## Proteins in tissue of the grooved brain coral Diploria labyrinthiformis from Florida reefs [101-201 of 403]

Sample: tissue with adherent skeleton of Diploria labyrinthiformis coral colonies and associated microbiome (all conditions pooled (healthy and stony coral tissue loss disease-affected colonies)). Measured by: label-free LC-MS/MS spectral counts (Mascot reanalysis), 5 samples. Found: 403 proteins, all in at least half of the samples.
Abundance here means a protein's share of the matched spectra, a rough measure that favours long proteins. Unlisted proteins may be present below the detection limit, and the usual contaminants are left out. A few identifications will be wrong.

Rps13 (Small ribosomal subunit protein uS15) from Stylophora pistillata: 0.18%; ruvbl2 (RuvB-like helicase) from Stylophora pistillata: 0.18%, detected in 4 of 5; A0ABN8MD88 (AAA+ ATPase domain-containing protein) from Porites evermanni: 0.18%; A0A9X0A6S7 (Ras- protein Rab-8A) from Desmophyllum pertusum: 0.17%; PMEA_00016227 (Glyceraldehyde-3-phosphate dehydrogenase) from Pocillopora meandrina: 0.17%, detected in 3 of 5; COL6A3 (Collagen alpha-3(VI) chain) from Stylophora pistillata: 0.17%, detected in 4 of 5; CCT6A (T-complex protein 1 subunit zeta) from Desmophyllum pertusum: 0.17%, detected in 4 of 5; PMEA_00009218 (ENTH domain-containing protein) from Pocillopora meandrina: 0.17%, detected in 4 of 5; P5673_020612 (Actin-3) from Acropora cervicornis: 0.17%, detected in 4 of 5; PMEA_00005683 (Phosphoglycerate kinase) from Pocillopora meandrina: 0.17%, detected in 4 of 5; PMEA_00022829 (Glutathione reductase) from Pocillopora meandrina: 0.17%; A0A2B4RTU5 (Failed axon connections-like) from Stylophora pistillata: 0.17%, detected in 4 of 5; P5673_020134 (Dolichyl-diphosphooligosaccharide--protein glycosyltransferase 48 kDa subunit) from Acropora cervicornis: 0.17%; MDH2 (Malate dehydrogenase) from Desmophyllum pertusum: 0.17%, detected in 4 of 5; RPL6 (Large ribosomal subunit protein eL6) from Desmophyllum pertusum: 0.17%, detected in 4 of 5; CANX (Calnexin) from Stylophora pistillata: 0.17%, detected in 4 of 5; PMEA_00007147 (UDP-N-acetylglucosamine diphosphorylase) from Pocillopora meandrina: 0.17%; P5673_002964 (Myosin heavy chain) from Acropora cervicornis: 0.17%; PMEA_00026719 (small monomeric GTPase) from Pocillopora meandrina: 0.16%; TKT (Transketolase) from Stylophora pistillata: 0.16%; RPS4 (40S ribosomal protein S4) from Desmophyllum pertusum: 0.16%.
P5673_019148 (Chaperone protein DnaK) from Acropora cervicornis: 0.16%; PMEA_00025692 (Uncharacterized protein) from Pocillopora meandrina: 0.16%, detected in 4 of 5; A0ABN8NVG9 (EF-hand domain-containing protein) from Porites lobata: 0.16%, detected in 4 of 5; PMEA_00026193 (Uncharacterized protein) from Pocillopora meandrina: 0.16%, detected in 3 of 5; A0A9W9YNU3 (Ras-related protein Rab-14) from Desmophyllum pertusum: 0.16%; A0A9X0CLC9 (Serine/threonine-protein phosphatase) from Desmophyllum pertusum: 0.16%; A0A9W9ZYW9 (FERM domain-containing protein) from Desmophyllum pertusum: 0.16%, detected in 4 of 5; A0A2B4T2T1 (small monomeric GTPase) from Stylophora pistillata: 0.15%; PMEA_00025519 (Peptidase M20 dimerisation domain-containing protein) from Pocillopora meandrina: 0.15%, detected in 3 of 5; PRKG1 (cGMP-dependent protein kinase) from Desmophyllum pertusum: 0.15%, detected in 4 of 5; A0ABN8LSS8 (Actin-related protein 2/3 complex subunit 4) from Porites evermanni: 0.15%, detected in 4 of 5; PMEA_00024759 (Propionyl-CoA carboxylase beta chain, mitochondrial) from Pocillopora meandrina: 0.15%, detected in 3 of 5; OS493_013992 (6-phosphogluconate dehydrogenase, decarboxylating) from Desmophyllum pertusum: 0.15%, detected in 4 of 5; SHMT2_1 (glycine hydroxymethyltransferase) from Desmophyllum pertusum: 0.15%; A0A2B4SPI2 (Small ribosomal subunit protein uS9) from Stylophora pistillata: 0.15%; PLOB_00007217 (alpha-mannosidase) from Porites lobata: 0.15%; A0A2B4RSK6 (Small ribosomal subunit protein eS1) from Stylophora pistillata: 0.14%, detected in 4 of 5; PMEA_00019662 (TATA-binding protein interacting (TIP20) domain-containing protein) from Pocillopora meandrina: 0.14%, detected in 4 of 5; PMEA_00005733 (Calcium-transporting ATPase) from Pocillopora meandrina: 0.14%, detected in 3 of 5; PMEA_00012855 (Uncharacterized protein) from Pocillopora meandrina: 0.14%, detected in 4 of 5; A0A2B4S1W5 (40S ribosomal protein S14) from Stylophora pistillata: 0.14%.
A0AAD9UYP2 (Charged multivesicular body protein 4b) from Acropora cervicornis: 0.14%, detected in 4 of 5; PMEA_00019409 (Alpha-1,4 glucan phosphorylase) from Pocillopora meandrina: 0.13%; PMEA_00033299 (serine--tRNA ligase) from Pocillopora meandrina: 0.13%; PMEA_00001740 (Protein lin-7 homolog) from Pocillopora meandrina: 0.13%, detected in 4 of 5; PMEA_00008409 (Coatomer subunit delta) from Pocillopora meandrina: 0.13%; Tars (threonine--tRNA ligase) from Stylophora pistillata: 0.13%, detected in 4 of 5; PMEA_00006612 (GTP:AMP phosphotransferase, mitochondrial) from Pocillopora meandrina: 0.13%, detected in 4 of 5; A0AAD9QTM9 (Cytochrome c) from Acropora cervicornis: 0.13%; DLG3_2 (Disks large 3) from Desmophyllum pertusum: 0.13%, detected in 4 of 5; A0A2B4RNK0 (Rab GDP dissociation inhibitor) from Stylophora pistillata: 0.13%; PMEA_00009509 (C2 domain-containing protein) from Pocillopora meandrina: 0.13%, detected in 4 of 5; PMEA_00027465 (Glucose-6-phosphate isomerase) from Pocillopora meandrina: 0.12%, detected in 4 of 5; P5673_019923 (Core histone macro-H2A.1) from Acropora cervicornis: 0.12%, detected in 3 of 5; PLOB_00011627 (T-complex protein 1 subunit alpha) from Porites lobata: 0.12%, detected in 4 of 5; PMEA_00007373 (ADP-ribosylation factor 6) from Pocillopora meandrina: 0.12%; PMEA_00010499 (Aldehyde dehydrogenase domain-containing protein) from Pocillopora meandrina: 0.12%, detected in 4 of 5; mls (malate synthase) from Stylophora pistillata: 0.12%, detected in 4 of 5; CROCC (Rootletin) from Stylophora pistillata: 0.12%, detected in 3 of 5; PLOB_00039705 (Urease) from Porites lobata: 0.12%, detected in 4 of 5; OS493_003679 (Aminopeptidase) from Desmophyllum pertusum: 0.12%, detected in 3 of 5; PMEA_00031677 (RNA helicase) from Pocillopora meandrina: 0.12%, detected in 4 of 5.
P5673_004611 (ATP synthase peripheral stalk subunit OSCP, mitochondrial) from Acropora cervicornis: 0.12%, detected in 4 of 5; A0A2B4SJU0 (Large ribosomal subunit protein eL24) from Stylophora pistillata: 0.12%, detected in 4 of 5; P5673_016086 (Calpain-9) from Acropora cervicornis: 0.12%, detected in 4 of 5; PMEA_00029085 (Proteasome subunit alpha type) from Pocillopora meandrina: 0.12%; PMEA_00008110 (Uncharacterized protein) from Pocillopora meandrina: 0.12%, detected in 4 of 5; PEVE_00033407 (RNA helicase) from Porites evermanni: 0.11%, detected in 4 of 5; A0A2B4SHH0 (Ras-related protein Rab-10) from Stylophora pistillata: 0.11%, detected in 4 of 5; EIF4A2 (RNA helicase) from Stylophora pistillata: 0.11%; tmsb4 (Thymosin beta-4) from Stylophora pistillata: 0.11%, detected in 3 of 5; PEVE_00023810 (Dolichyl-diphosphooligosaccharide--protein glycosyltransferase subunit STT3A) from Porites evermanni: 0.11%, detected in 4 of 5; PMEA_00000084 (glutamine--fructose-6-phosphate transaminase (isomerizing)) from Pocillopora meandrina: 0.11%, detected in 4 of 5; OS493_009272 (Tubulin alpha chain) from Desmophyllum pertusum: 0.11%; rpl4b (60S ribosomal protein L4-B) from Stylophora pistillata: 0.11%, detected in 4 of 5; RTN1 (Reticulon-like protein) from Desmophyllum pertusum: 0.11%, detected in 4 of 5; A0A2B4RVW6 (Adenosylhomocysteinase) from Stylophora pistillata: 0.11%, detected in 4 of 5; FSCN1 (Fascin) from Desmophyllum pertusum: 0.11%, detected in 4 of 5; PLOB_00022057 (Peroxiredoxin-5) from Porites lobata: 0.11%, detected in 3 of 5; PMEA_00007446 (Caspase-3) from Pocillopora meandrina: 0.1%, detected in 3 of 5; NPEPL1 (Aminopeptidase npepl1) from Desmophyllum pertusum: 0.1%, detected in 4 of 5; PMEA_00023189 (Phosphatase PP2A regulatory subunit A/Splicing factor 3B subunit 1-like HEAT repeat domain-containing protein) from Pocillopora meandrina: 0.1%, detected in 4 of 5; A0AAD9QXU7 (Small ribosomal subunit protein eS28) from Acropora cervicornis: 0.1%, detected in 4 of 5.
PSMB8 (Proteasome subunit beta) from Stylophora pistillata: 0.1%, detected in 4 of 5; OS493_013006 (Alpha-actinin) from Desmophyllum pertusum: 0.1%, detected in 3 of 5; P5673_008276 (Heat shock protein HSP 90-alpha 1) from Acropora cervicornis: 0.1%, detected in 3 of 5; Rab3 (Ras-related protein Rab-3) from Stylophora pistillata: 0.098%, detected in 4 of 5; A0A2B4SA27 (Proteasome subunit alpha type) from Stylophora pistillata: 0.098%, detected in 4 of 5; g6pd (Glucose-6-phosphate 1-dehydrogenase) from Stylophora pistillata: 0.098%, detected in 4 of 5; PMEA_00004820 (10-formyltetrahydrofolate dehydrogenase) from Pocillopora meandrina: 0.098%; PMEA_00035378 (SAM domain-containing protein) from Pocillopora meandrina: 0.097%, detected in 4 of 5; PMEA_00018913 (EF-hand domain-containing protein) from Pocillopora meandrina: 0.097%, detected in 4 of 5; OS493_033684 (Uncharacterized protein) from Desmophyllum pertusum: 0.097%, detected in 4 of 5; Nnt (NAD(P) transhydrogenase, mitochondrial) from Stylophora pistillata: 0.097%, detected in 4 of 5; A0AAU9X4Q5 (Ras-related C3 botulinum toxin substrate 1) from Pocillopora meandrina: 0.096%; ran (GTP-binding nuclear protein) from Stylophora pistillata: 0.096%, detected in 4 of 5; PEVE_00018389 (Large ribosomal subunit protein uL11) from Porites evermanni: 0.096%, detected in 4 of 5; PMEA_00003617 (Ras-related protein Rab-23) from Pocillopora meandrina: 0.096%, detected in 4 of 5; OS493_017785 (glutamate carboxypeptidase II) from Desmophyllum pertusum: 0.096%, detected in 4 of 5; TMED10 (Transmembrane emp24 domain-containing protein 10) from Stylophora pistillata: 0.095%, detected in 4 of 5.